Lipids detected in white adipose tissue of wild-type male C57BL/6J mice (positive-mode LC-MS) [1-205 of 411]

White adipose tissue from young adult wild-type male mice was extracted with methanol and chloroform. The extracts were profiled by reversed-phase LC-MS/MS in positive ion mode, which detects triacylglycerols, diacylglycerols, choline phospholipids and sphingomyelins well. Adipocytes store most of their lipid as triacylglycerol in a single large droplet.

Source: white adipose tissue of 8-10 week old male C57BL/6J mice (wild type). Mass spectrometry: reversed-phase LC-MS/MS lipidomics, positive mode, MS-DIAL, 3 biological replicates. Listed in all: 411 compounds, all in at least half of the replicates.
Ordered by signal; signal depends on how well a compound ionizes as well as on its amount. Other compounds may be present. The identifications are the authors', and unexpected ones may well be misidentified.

TG 16:0_18:1_18:2
TG 16:0_18:2_18:2
TG 18:1_18:2_18:2
TG 16:0_16:1_18:1
TG 16:0_16:1_18:2
PC 18:0_18:2
TG 18:1_18:1_18:2
TG 16:0_18:1_18:1
TG 18:2_18:2_18:2
TG 16:0_16:0_18:1
PC 16:0_18:2
DG 16:0_18:2
TG 16:1_18:2_18:2
DG 18:1_18:2
TG 14:0_16:0_18:2
TG 18:0_18:1_18:2
TG 14:0_18:2_18:2
TG 16:0_16:0_16:1
DG 18:2_18:2
DG 16:0_18:1
TG 18:2_18:2_18:3
TG 12:0_18:1_18:2
TG 16:1_18:1_18:2
PC 18:1_18:2
SM 18:1;O2/16:0
PC 16:0_18:1
TG 14:0_16:0_18:0
TG 16:1_18:2_18:3
TG 18:1_18:2_18:3
TG 10:0_12:0_14:0
TG 18:1_16:2_18:2
PC 18:0_20:4
DG 16:1_18:2
LPC 16:0
PC 16:0_20:4
DG 18:1_18:1
DG 16:0_16:0
TG 16:0_18:1_20:2
PC 16:0_16:0
TG 16:0_18:0_18:1
TG 16:0_18:1_20:1
TG 18:1_20:1_18:2
DG 16:0_16:1
TG 14:1_18:1_18:2
TG 18:1_18:2_20:2
TG 12:0_16:0_18:2
PE 16:0_22:6
PC 18:0_18:1
TG 16:0_17:1_18:2
TG 14:0_18:2_18:3
LPC 18:0
TG 16:0_18:2_22:6
PC 36:2
TG 15:0_18:1_18:2
TG 18:1_18:2_20:5
TG 14:0_16:0_16:1
PI 38:4
TG 14:0_16:0_18:1
PE 18:0_18:2
TG 8:0_16:1_18:2
PC 34:2
TG 17:0_18:1_18:2
TG 17:1_18:1_18:2
DG 18:0_18:1
TG 8:0_14:0_18:1
PE P-16:0/22:6
TG 16:1_18:2_22:6
TG 14:0_16:0_16:0
PE 38:4
PS 18:0_22:6
SM 18:1;O2/24:0
DG 18:0_18:2
PE 16:0_18:2
TG 16:0_18:1_22:6
PE 18:1_18:2
TG 10:0_12:0_18:2
TG 8:0_16:0_18:2
SM 18:1;O2/24:1
PC 16:0_22:6
TG 16:0_17:1_18:1
TG 10:0_16:0_18:2
PE 18:0_22:6
PC 18:2_18:2
DG 14:0_18:2
PE P-16:0/20:4
TG 12:0_18:2_18:2
TG 18:1_18:2_22:6
PC 16:0_22:5
PC 18:0_22:6
TG 20:1_18:2_18:3
TG 18:1_18:3_18:4
TG 16:0_18:2_22:5
TG 10:0_12:0_16:0
LPC 18:2
DG 18:1_20:1
SM 34:1;O2
DG 16:0_18:3
PE 18:1_22:6
TG 15:0_16:1_18:2
TG 18:1_17:2_18:2
PC 16:0_16:1
TG 18:1_18:3_22:6
DG 18:2_18:3
TG 15:0_16:0_18:1
DG 14:0_16:0
DG 16:0_18:0
PC 18:0_20:3
TG 10:0_16:0_18:1
TG 14:0_18:2_20:5
PC 16:1_18:2
PC 34:1
SM 18:1;O2/23:0
PC 17:0_18:2
Cer 18:1;O2/24:1
PI 38:5
PC 36:4
DG 20:1_18:2
PC 38:3
PC 36:3
TG 16:0_18:1_19:1
SM 40:1;O2
TG 8:0_16:0_18:1
DG 16:0_22:6
TG 12:0_18:1_18:3
TG 16:0_17:0_18:2
PC 38:4
PS 36:2
TG 10:0_12:0_18:1
TG 10:0_18:1_18:3
PC 38:5
PE 36:4
TG 16:0_17:0_18:1
PE P-16:0/22:5
TG 18:0_18:2_22:6
PE 16:0_22:5
PC 32:0
TG 16:0_18:2_16:4
PC 37:2
PE P-18:0/20:4
PI 36:4
TG 16:1_18:2_20:5
PC 16:0_20:5
CAR 16:0
LPC 18:1
PE P-16:0/20:5
SM 42:3;O2
TG 8:0_16:1_17:1
PE P-18:0/22:6
TG 12:0_16:1_18:2
PE 16:0_18:1
TG 20:0_18:1_18:2
DG 22:1_18:2
TG 15:0_18:2_18:3
TG 18:1_19:1_18:2
PC 16:0_18:0
SM 34:0;O2
SM 38:1;O2
TG 14:0_15:0_18:2
PC 40:7
TG 16:0_15:1_18:3
PE 18:0_18:1
PS 38:4
PE P-18:1/22:6
TG 18:1_18:2_16:4
TG 12:0_14:0_18:1
SM 18:2;O2/16:0
TG 15:0_18:2_18:2
DG 14:0_16:1
TG 12:0_14:0_16:0
PC 38:6
PE P-16:0/18:1
DG 15:0_18:2
DG 18:2_22:6
TG 17:0_18:2_18:2
PC 36:1
TG 19:0_18:1_18:2
DG 16:1_18:3
PS 36:1
PE P-16:0/18:2
Cer 18:1;O2/24:0
TG 18:1_22:1_18:2
TG 18:1_18:2_22:5
TG 12:0_18:2_18:3
PC 30:0
PC 40:5
PC 40:8
PE 18:0_20:5
TG 17:1_18:2_18:3
PC 35:1
SM 42:2;O2
PC 40:6
DG 20:0_18:1
DG 16:0_17:1
TG 15:0_16:0_16:1
TG 16:1_18:2_16:3
DG 17:1_18:2
PS 40:5
DG 18:2_20:2
DG 18:1_22:6
NAE 20:4
Cer 18:1;O2/23:0
DG 17:1_18:1
DG 17:0_18:2
TG 18:2_18:3_22:6
CAR 18:1

Triacylglycerols built from palmitate, oleate and linoleate dominate, as expected for stored fat. Part of the diacylglycerol signal may come from triacylglycerol fragmenting in the ion source and not from tissue diacylglycerol. Phosphatidylcholines and sphingomyelin 18:1;O2/16:0 are the main membrane lipids among the most intense species.